## Pseudomonas aeruginosa Putative hydrolase (PA14_26090) [A0A0H2ZD27]

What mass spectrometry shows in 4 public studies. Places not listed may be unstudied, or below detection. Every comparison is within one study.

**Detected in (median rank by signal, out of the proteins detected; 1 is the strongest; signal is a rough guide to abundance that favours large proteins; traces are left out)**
- cultured cells	no. 1900 of 2800 (3 studies, 820 to 2900)

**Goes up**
- 3 h vs 1 h of growth [Pseudomonas aeruginosa PA14 liquid cultures]: 2.4× (n=4)

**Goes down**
- 10 h vs 1 h of growth [Pseudomonas aeruginosa PA14 liquid cultures]: 1.9× (n=4)